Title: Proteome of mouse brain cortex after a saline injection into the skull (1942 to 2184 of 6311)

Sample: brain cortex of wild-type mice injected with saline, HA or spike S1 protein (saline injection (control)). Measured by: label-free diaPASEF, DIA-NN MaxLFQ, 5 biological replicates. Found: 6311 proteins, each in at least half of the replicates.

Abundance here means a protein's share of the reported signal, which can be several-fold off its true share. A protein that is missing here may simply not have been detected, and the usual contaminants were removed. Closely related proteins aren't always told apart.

  Gcn1 Stalled ribosome sensor GCN1 — 75 ppm
  Crym Ketimine reductase mu-crystallin — 75 ppm
  Adgrl1 Adhesion G protein-coupled receptor L1 — 75 ppm
  Cacnb3 Voltage-dependent L-type calcium channel subunit beta-3 — 75 ppm
  Gorasp2 Golgi reassembly-stacking protein 2 — 75 ppm
  Rps26 Small ribosomal subunit protein eS26 — 75 ppm
  Pak5 Serine/threonine-protein kinase PAK 5 — 75 ppm
  Eif2s1 Eukaryotic translation initiation factor 2 subunit 1 — 75 ppm
  Rars1 Arginine--tRNA ligase, cytoplasmic — 75 ppm
  Tesc Calcineurin B homologous protein 3 — 75 ppm
  Syt12 Synaptotagmin-12 — 75 ppm
  Son Protein SON — 75 ppm
  Cacna1a Voltage-dependent P/Q-type calcium channel subunit alpha-1A — 75 ppm
  Tcerg1 Transcription elongation regulator 1 — 75 ppm
  Lsm7 U6 snRNA-associated Sm-like protein LSm7 — 75 ppm
  Rbm14 RNA-binding protein 14 — 75 ppm
  Begain Brain-enriched guanylate kinase-associated protein — 74 ppm
  Top1 DNA topoisomerase 1 — 74 ppm
  Adap1 ArfGAP with dual PH domains 1 — 74 ppm
  Cdc5l Cell division cycle 5-like protein — 74 ppm
  Gipc1 PDZ domain-containing protein GIPC1 — 74 ppm
  Lrrfip1 Leucine-rich repeat flightless-interacting protein 1 — 74 ppm
  Fubp3 Far upstream element (FUSE)-binding protein 3 — 74 ppm
  Atxn2 Ataxin-2 — 74 ppm
  Hbb-y Hemoglobin subunit epsilon-Y2 — 74 ppm
  Strap Serine-threonine kinase receptor-associated protein — 74 ppm
  Zfr Zinc finger RNA-binding protein — 74 ppm
  Farsb Phenylalanine--tRNA ligase beta subunit — 74 ppm
  Rpl21 Large ribosomal subunit protein eL21 — 74 ppm
  Dagla Diacylglycerol lipase-alpha — 74 ppm
  Camkk1 Calcium/calmodulin-dependent protein kinase kinase 1 — 74 ppm
  Itsn2 Intersectin-2 — 74 ppm
  Nisch Nischarin — 74 ppm
  Pdk2 [Pyruvate dehydrogenase (acetyl-transferring)] kinase isozyme 2, mitochondrial — 74 ppm
  Osbpl1a Oxysterol-binding protein-related protein 1 — 74 ppm
  Sf3a1 Splicing factor 3A subunit 1 — 73 ppm
  Rtn4r Reticulon-4 receptor — 73 ppm
  Homer2 Homer protein homolog 2 — 73 ppm
  Syt3 Synaptotagmin-3 — 73 ppm
  Map9 Microtubule-associated protein 9 — 73 ppm
  Susd2 Sushi domain-containing protein 2 — 73 ppm
  Ramac RNA guanine-N7 methyltransferase activating subunit — 73 ppm
  Caskin2 Caskin-2 — 73 ppm
  Rab39b Ras-related protein Rab-39B — 73 ppm
  Slc12a7 Solute carrier family 12 member 7 — 73 ppm
  Cacnb1 Voltage-dependent L-type calcium channel subunit beta-1 — 73 ppm
  Prp4k Serine/threonine-protein kinase PRP4 homolog — 73 ppm
  Tjp1 Tight junction protein 1 — 73 ppm
  Rps13 Small ribosomal subunit protein uS15 — 73 ppm
  Eif4g3 Eukaryotic translation initiation factor 4 gamma 3 — 73 ppm
  Pbdc1 Protein PBDC1 — 73 ppm
  Grk2 Beta-adrenergic receptor kinase 1 — 73 ppm
  Api5 Apoptosis inhibitor 5 — 72 ppm
  Rpl13 Large ribosomal subunit protein eL13 — 72 ppm
  Smarce1 SWI/SNF-related matrix-associated actin-dependent regulator of chromatin subfamily E member 1 — 72 ppm
  Tmem126a Transmembrane protein 126A — 72 ppm
  Iscu Iron-sulfur cluster assembly enzyme ISCU — 72 ppm
  Pck2 Phosphoenolpyruvate carboxykinase [GTP], mitochondrial — 72 ppm
  Gar1 H/ACA ribonucleoprotein complex subunit 1 — 72 ppm
  Ppp2r5b Serine/threonine-protein phosphatase 2A 56 kDa regulatory subunit beta isoform — 72 ppm
  Zfand2b AN1-type zinc finger protein 2B — 72 ppm
  Timm8a1 Mitochondrial import inner membrane translocase subunit Tim8 A — 72 ppm
  Nid2 Nidogen-2 — 72 ppm
  Carhsp1 Calcium-regulated heat stable protein 1 — 72 ppm
  Ptprj Receptor-type tyrosine-protein phosphatase eta — 72 ppm
  Dnajb1 DnaJ homolog subfamily B member 1 — 72 ppm
  Aldh4a1 Delta-1-pyrroline-5-carboxylate dehydrogenase, mitochondrial — 72 ppm
  Gid8 Glucose-induced degradation protein 8 homolog — 72 ppm
  Trio Triple functional domain protein — 72 ppm
  Mrpl43 Large ribosomal subunit protein mL43 — 72 ppm
  Tbca Tubulin-specific chaperone A — 71 ppm
  Gng11 Guanine nucleotide-binding protein G(I)/G(S)/G(O) subunit gamma-11 — 71 ppm
  Sugt1 Protein SGT1 homolog — 71 ppm
  G3bp1 Ras GTPase-activating protein-binding protein 1 — 71 ppm
  Cald1 Caldesmon 1 — 71 ppm
  Pam16 Mitochondrial import inner membrane translocase subunit TIM16 — 71 ppm
  Wipi2 WD repeat domain phosphoinositide-interacting protein 2 — 71 ppm
  Cyfip1 Cytoplasmic FMR1-interacting protein 1 — 71 ppm
  Stk32c Serine/threonine-protein kinase 32C — 71 ppm
  Smdt1 Essential MCU regulator, mitochondrial — 71 ppm
  Ncoa5 Nuclear receptor coactivator 5 — 71 ppm
  Tanc2 Protein TANC2 — 71 ppm
  Amer2 APC membrane recruitment protein 2 — 71 ppm
  Tmem163 Transmembrane protein 163 — 71 ppm
  Larp1 La-related protein 1 — 71 ppm
  Oga Protein O-GlcNAcase — 71 ppm
  Hdgfl2 Hepatoma-derived growth factor-related protein 2 — 71 ppm
  Appl1 DCC-interacting protein 13-alpha — 71 ppm
  Decr1 2,4-dienoyl-CoA reductase [(3E)-enoyl-CoA-producing], mitochondrial — 71 ppm
  Plcb4 1-phosphatidylinositol 4,5-bisphosphate phosphodiesterase — 71 ppm
  Dnajb4 DnaJ homolog subfamily B member 4 — 71 ppm
  G6pdx Glucose-6-phosphate 1-dehydrogenase X — 71 ppm
  Cpsf6 Cleavage and polyadenylation specificity factor subunit 6 — 71 ppm
  Capza1 F-actin-capping protein subunit alpha-1 — 71 ppm
  Gfm1 Elongation factor G, mitochondrial — 71 ppm
  Lactb Serine beta-lactamase-like protein LACTB, mitochondrial — 71 ppm
  Apba1 Amyloid-beta A4 precursor protein-binding family A member 1 — 71 ppm
  Mprip Myosin phosphatase Rho-interacting protein — 71 ppm
  Smpd3 Sphingomyelin phosphodiesterase 3 — 71 ppm
  Raly RNA-binding protein Raly — 70 ppm
  Dnajc8 DnaJ homolog subfamily C member 8 — 70 ppm
  Scg5 Neuroendocrine protein 7B2 — 70 ppm
  Dgkh Diacylglycerol kinase eta — 70 ppm
  Rps7 Small ribosomal subunit protein eS7 — 70 ppm
  Bnip1 Vesicle transport protein SEC20 — 70 ppm
  Ccdc124 Coiled-coil domain-containing protein 124 — 70 ppm
  Lamtor1 Ragulator complex protein LAMTOR1 — 70 ppm
  Tsg101 Tumor susceptibility gene 101 protein — 70 ppm
  Map7 Ensconsin — 70 ppm
  Abhd6 Monoacylglycerol lipase ABHD6 — 70 ppm
  Wdr77 Methylosome protein WDR77 — 70 ppm
  Zranb2 Zinc finger Ran-binding domain-containing protein 2 — 70 ppm
  Slc9a1 Sodium/hydrogen exchanger 1 — 70 ppm
  Isyna1 Inositol-3-phosphate synthase 1 — 70 ppm
  Pam Peptidyl-glycine alpha-amidating monooxygenase — 70 ppm
  Ppp2r5e Serine/threonine-protein phosphatase 2A 56 kDa regulatory subunit epsilon isoform — 70 ppm
  Lnpk Endoplasmic reticulum junction formation protein lunapark — 70 ppm
  Luc7l2 Putative RNA-binding protein Luc7-like 2 — 70 ppm
  Hmg20a High mobility group protein 20A — 70 ppm
  Naca Nascent polypeptide-associated complex subunit alpha, muscle-specific form — 70 ppm
  Atad1 Outer mitochondrial transmembrane helix translocase — 70 ppm
  Tppp3 Tubulin polymerization-promoting protein family member 3 — 70 ppm
  Acot13 Acyl-coenzyme A thioesterase 13 — 70 ppm
  Cx3cl1 Fractalkine — 69 ppm
  Hnrnph3 Heterogeneous nuclear ribonucleoprotein H3 — 69 ppm
  Slc25a18 Mitochondrial glutamate carrier 2 — 69 ppm
  Psmd13 26S proteasome non-ATPase regulatory subunit 13 — 69 ppm
  Rps14 Small ribosomal subunit protein uS11 — 69 ppm
  Paics Bifunctional phosphoribosylaminoimidazole carboxylase/phosphoribosylaminoimidazole succinocarboxamide synthetase — 69 ppm
  Ilf2 Interleukin enhancer-binding factor 2 — 69 ppm
  Cntnap4 Contactin-associated protein-like 4 — 69 ppm
  Dnttip2 Deoxynucleotidyltransferase terminal-interacting protein 2 — 69 ppm
  Acly ATP-citrate synthase — 69 ppm
  Magi1 Membrane-associated guanylate kinase, WW and PDZ domain-containing protein 1 — 69 ppm
  Camk1 Calcium/calmodulin-dependent protein kinase type 1 — 69 ppm
  Phpt1 14 kDa phosphohistidine phosphatase — 69 ppm
  Nlgn3 Neuroligin-3 — 69 ppm
  Wnk1 Serine/threonine-protein kinase WNK1 — 69 ppm
  Lgalsl Galectin-related protein — 68 ppm
  Eif1ax Eukaryotic translation initiation factor 1A, X-chromosomal — 68 ppm
  Ssbp1 Single-stranded DNA-binding protein, mitochondrial — 68 ppm
  Tnc Tenascin — 68 ppm
  Rnf141 RING finger protein 141 — 68 ppm
  Vat1l Synaptic vesicle membrane protein VAT-1 homolog-like — 68 ppm
  Adar Double-stranded RNA-specific adenosine deaminase — 68 ppm
  Aplp2 Amyloid beta precursor like protein 2 — 68 ppm
  Smap2 Stromal membrane-associated protein 2 — 68 ppm
  Ryr2 Ryanodine receptor 2 — 68 ppm
  Psmb7 Proteasome subunit beta type-7 — 68 ppm
  Timm50 Mitochondrial import inner membrane translocase subunit TIM50 — 68 ppm
  Pgam5 Serine/threonine-protein phosphatase PGAM5, mitochondrial — 68 ppm
  Map3k5 Mitogen-activated protein kinase kinase kinase 5 — 68 ppm
  Hccs Holocytochrome c-type synthase — 68 ppm
  Elmo1 Engulfment and cell motility protein 1 — 68 ppm
  Ppp2r2b/Ppp2r2c/Ppp2r2d Serine/threonine-protein phosphatase 2A 55 kDa regulatory subunit B beta isoform — 68 ppm
  Agap3 Arf-GAP with GTPase, ANK repeat and PH domain-containing protein 3 — 67 ppm
  Gabbr1 Gamma-aminobutyric acid type B receptor subunit 1 — 67 ppm
  Fkbp4 Peptidyl-prolyl cis-trans isomerase FKBP4 — 67 ppm
  Mtss2 Protein MTSS 2 — 67 ppm
  Manf Mesencephalic astrocyte-derived neurotrophic factor — 67 ppm
  Cops4 COP9 signalosome complex subunit 4 — 67 ppm
  Hars1 Histidine--tRNA ligase, cytoplasmic — 67 ppm
  Calb2 Calretinin — 67 ppm
  Cul5 Cullin-5 — 67 ppm
  Ube2f NEDD8-conjugating enzyme UBE2F — 67 ppm
  Agfg1 Arf-GAP domain and FG repeat-containing protein 1 — 67 ppm
  Pqbp1 Polyglutamine-binding protein 1 — 67 ppm
  Cat Catalase — 67 ppm
  Rac3/Rac1 Ras-related C3 botulinum toxin substrate 3 — 67 ppm
  Psmd5 26S proteasome non-ATPase regulatory subunit 5 — 67 ppm
  Atg16l1 Autophagy-related protein 16-1 — 67 ppm
  Aarsd1 Alanyl-tRNA editing protein Aarsd1 — 67 ppm
  Syt7 Synaptotagmin-7 — 67 ppm
  Snx2 Sorting nexin-2 — 67 ppm
  Gpc5 Glypican-5 — 67 ppm
  Itgb8 Integrin beta-8 — 67 ppm
  Maoa Amine oxidase [flavin-containing] A — 67 ppm
  Plcl2 Inactive phospholipase C-like protein 2 — 66 ppm
  Hypk Huntingtin-interacting protein K — 66 ppm
  C1ql3 Complement C1q-like protein 3 — 66 ppm
  Lsm14b Protein LSM14 homolog B — 66 ppm
  Mark1 Serine/threonine-protein kinase MARK1 — 66 ppm
  Dhrs1 Dehydrogenase/reductase SDR family member 1 — 66 ppm
  Ppp5c Serine/threonine-protein phosphatase 5 — 66 ppm
  Mblac2 Acyl-coenzyme A thioesterase MBLAC2 — 66 ppm
  Slmap Sarcolemmal membrane-associated protein — 66 ppm
  Rptor Regulatory-associated protein of mTOR — 66 ppm
  Clasp1 CLIP-associating protein 1 — 66 ppm
  Camsap3 Calmodulin-regulated spectrin-associated protein 3 — 66 ppm
  Mark3 MAP/microtubule affinity-regulating kinase 3 — 66 ppm
  Pex5 Peroxisomal targeting signal 1 receptor — 66 ppm
  Rras Ras-related protein R-Ras — 66 ppm
  Atg9a Autophagy-related protein 9A — 66 ppm
  Apmap Adipocyte plasma membrane-associated protein — 66 ppm
  Hdhd2 Haloacid dehalogenase-like hydrolase domain-containing protein 2 — 66 ppm
  Rpl7 Large ribosomal subunit protein uL30 — 66 ppm
  Sphkap A-kinase anchor protein SPHKAP — 66 ppm
  Clec2l C-type lectin domain family 2 member L — 66 ppm
  Bmerb1 bMERB domain-containing protein 1 — 66 ppm
  Rpl35a Large ribosomal subunit protein eL33 — 66 ppm
  Isy1 Pre-mRNA-splicing factor ISY1 homolog — 66 ppm
  Sdf2 Stromal cell-derived factor 2 — 66 ppm
  Sun1 SUN domain-containing protein 1 — 66 ppm
  Tbcc Tubulin-specific chaperone C — 66 ppm
  Elavl4 ELAV-like protein 4 — 66 ppm
  Rpl23a Large ribosomal subunit protein uL23 — 66 ppm
  Tomm40 Mitochondrial import receptor subunit TOM40 homolog — 65 ppm
  Neo1 Neogenin — 65 ppm
  Arfgap3 ADP-ribosylation factor GTPase-activating protein 3 — 65 ppm
  Exoc4 Exocyst complex component 4 — 65 ppm
  Lyrm4 LYR motif-containing protein 4 — 65 ppm
  Ciapin1 Anamorsin — 65 ppm
  Adss2 Adenylosuccinate synthetase isozyme 2 — 65 ppm
  Coro2a Coronin-2A — 65 ppm
  Marcksl1 MARCKS-related protein — 65 ppm
  Cdkn1b Cyclin-dependent kinase inhibitor 1B — 65 ppm
  Lysmd1 LysM and putative peptidoglycan-binding domain-containing protein 1 — 65 ppm
  Snw1 SNW domain-containing protein 1 — 65 ppm
  Spg7 Mitochondrial inner membrane m-AAA protease component paraplegin — 65 ppm
  Adss1 Adenylosuccinate synthetase isozyme 1 — 65 ppm
  Tiprl TIP41-like protein — 65 ppm
  Znf326 DBIRD complex subunit ZNF326 — 65 ppm
  Kif3b Kinesin-like protein KIF3B — 65 ppm
  Aqp4 Aquaporin-4 — 65 ppm
  Rpl15 Large ribosomal subunit protein eL15 — 65 ppm
  Lars1 Leucine--tRNA ligase, cytoplasmic — 65 ppm
  Kifc2 Kinesin-like protein KIFC2 — 65 ppm
  Kalrn Kalirin — 64 ppm
  Nck2 Cytoplasmic protein NCK2 — 64 ppm
  Bloc1s2 Biogenesis of lysosome-related organelles complex 1 subunit 2 — 64 ppm
  Ccdc90b Coiled-coil domain-containing protein 90B, mitochondrial — 64 ppm
  Bag2 BAG family molecular chaperone regulator 2 — 64 ppm
  Bltp3b Bridge-like lipid transfer protein family member 3B — 64 ppm
  Scn1a Sodium channel protein type 1 subunit alpha — 64 ppm
  Hspb1 Heat shock protein beta-1 — 64 ppm
  Vcam1 Vascular cell adhesion protein 1 — 64 ppm
  Rdh5 Retinol dehydrogenase 5 — 64 ppm
  Sec31b Protein transport protein Sec31B — 64 ppm
  Mob4 MOB-like protein phocein — 64 ppm
  Mtx1 Metaxin-1 — 64 ppm
  Atg2b Autophagy-related protein 2 homolog B — 64 ppm
  Rasal2 RAS protein activator-like 2 — 64 ppm
  Borcs7 BLOC-1-related complex subunit 7 — 64 ppm